Thioredoxin-related transmembrane protein 2 (Tmx2), Rattus norvegicus [Q5XIK2]

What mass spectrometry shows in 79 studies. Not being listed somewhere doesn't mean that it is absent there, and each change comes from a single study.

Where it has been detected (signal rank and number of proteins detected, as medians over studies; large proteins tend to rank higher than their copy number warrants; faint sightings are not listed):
* spinal cord: #950 of 5500 (4 studies, 240 to 2100)
* cerebellar white matter: #930 of 4900 (1 study)
* cerebellum molecular layer: #1000 of 5100 (1 study)
* INS-1 832/13 cells: #910 of 3200 (1 study)
* cerebral cortex: #1000 of 3900 (1 study)
* medial amygdala: #1200 of 4500 (1 study)
* kidney tubules: #1400 of 5900 (1 study)
* R28 cells: #1200 of 4200 (1 study)
* trigeminal ganglion: #1300 of 4800 (1 study)
* glomerulus: #1500 of 6200 (1 study)
* left ventricle: #1500 of 5400 (1 study)
* primitive heart tube: #1700 of 7100 (1 study)
* heart: #1400 of 4300 (8 studies, middle half 1300 to 1700)
* INS-1E cells: #1700 of 6300 (2 studies)
* lateral septum: #1300 of 3800 (1 study)
* cultured neuronal cells: #1800 of 6300 (1 study)
* brain: #1300 of 3300 (8 studies, middle half 1200 to 1600)
* RCS cells: #1400 of 3400 (1 study)
* heart ventricle: #1100 of 2100 (1 study)
* atrial cardiomyocytes: #1600 of 4400 (1 study)
* PC12 cells: #1400 of 3600 (1 study)
* heart left ventricle: #1500 of 3400 (3 studies, 1300 to 1500)
* spinal dorsal horn: #1100 of 1700 (1 study)
* hippocampus: #1800 of 4400 (9 studies, middle half 1600 to 1900)
* kidney: #1900 of 5100 (5 studies, 1500 to 2300)
* right atrium: #2100 of 5700 (1 study)
* neurointermediate lobe of pituitary: #2400 of 7400 (2 studies, 1900 to 2900)
* cardiomyocytes: #1700 of 3500 (4 studies, 860 to 2700)
* frontal cortex: #2200 of 5800 (2 studies, 1800 to 2500)
* nucleus accumbens: #2300 of 5900 (2 studies, 2200 to 2400)
* INS-1 cells: #2100 of 5000 (1 study)
* right ventricle: #2200 of 5300 (1 study)
* cardiomyocyte-neuron co-culture: #1500 of 2500 (1 study)
* cortical neurons: #1800 of 3300 (2 studies, 890 to 2600)
* NR8383 cells: #2400 of 6000 (1 study)
* neocortex: #1900 of 3300 (1 study)
* left atrium: #2500 of 5600 (1 study)
* liver: #2100 of 3900 (4 studies, 1700 to 3200)
* Sertoli cells: #2300 of 4400 (1 study)
* cardiac fibroblasts: #1900 of 2800 (1 study)
* submandibular gland: #2500 of 4700 (1 study)
* spermatocytes: #2400 of 4300 (1 study)
* spermatids: #2400 of 4200 (1 study)
* bone marrow mesenchymal stromal cells: #3200 of 7300 (1 study)
* prostate: #2300 of 3900 (1 study)
* heart primordium: #3300 of 7200 (1 study)
* testis: #2700 of 4200 (2 studies, 1600 to 3700)
* astrocytes: #2500 of 3700 (1 study)

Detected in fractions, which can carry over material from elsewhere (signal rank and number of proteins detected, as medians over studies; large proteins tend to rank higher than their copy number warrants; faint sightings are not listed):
* INS-1E cells, membranes: #700 of 9300 (1 study)
* brain, synaptic vesicles: #430 of 3200 (1 study)
* L6 myoblasts, membranes: #1000 of 6200 (1 study)
* liver, microsomes: #1100 of 5400 (1 study)
* INS-1E cells, nucleus: #1900 of 9300 (1 study)

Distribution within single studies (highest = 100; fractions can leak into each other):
* kidney 100, skeletal muscle 42, testis 33, lung 20
* fractions of INS-1E cells: membranes 100, whole 33, nucleus 32

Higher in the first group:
* angiotumoroid (tumor cells plus microvascular fragments) vs microvascular fragment spheroid [angiotumoroids of primary rat breast tumor cells co-cultured with adipose-derived microvascular fragments in low-attachment culture vs spheroids of rat adipose-derived microvascular fragments grown in low-attachment culture]: 1.5-fold (n=4)

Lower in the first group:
* palmitate 0.4 mM (24 h) vs untreated [rat INS-1E insulinoma cells]: 1.4-fold (n=2)
* 3 days of differentiation vs undifferentiated myoblasts [membrane-enriched fraction of rat L6 myoblast cell line differentiated into myotubes]: 1.5-fold (n=3)
* 7-day myotubes vs undifferentiated myoblasts [membrane-enriched fraction of rat L6 myoblast cell line differentiated into myotubes]: 1.9-fold (n=3)
* Tbx18 transduction vs GFP transduction [neonatal rat ventricular myocytes in culture]: 1.4-fold (n=5)

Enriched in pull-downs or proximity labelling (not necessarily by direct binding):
* UV crosslinking vs no UV, after pacSph labelling [streptavidin pull-downs of pacSph-labelled sphingolipid-protein complexes from Sgpl1-knockout rat Ins1E cells]: 5-fold (n=4, technical repeats)

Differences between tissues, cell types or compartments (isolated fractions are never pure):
* synaptic vesicle fraction vs synaptosome fraction [Rattus norvegicus brain]: 1.6-fold higher (n=3)
* brain vs liver [Rattus norvegicus]: 2.6-fold higher (n=3)
* cardiac fibroblasts vs cardiomyocytes [Rattus norvegicus]: 2-fold lower (n=3)
* membrane fraction vs total lysate [Rattus norvegicus INS-1E cells]: 2.3-fold higher (n=3)
* kidney vs lung [Rattus norvegicus]: 3.8-fold higher (n=8, technical repeats)
* left atrium vs left ventricle [heart tissue of rats]: 3-fold lower (n=3)
* liver vs brain [Rattus norvegicus]: 3.6-fold lower (n=8, technical repeats)
* lung vs kidney [Rattus norvegicus]: 4.8-fold lower (n=4)
* skeletal muscle vs liver, both fresh frozen [Rattus norvegicus]: 2.3-fold higher (n=4)
* leg muscle vs kidney [Rattus norvegicus]: 2-fold lower (n=4)
* testis vs kidney [Rattus norvegicus]: 2.9-fold lower (n=4)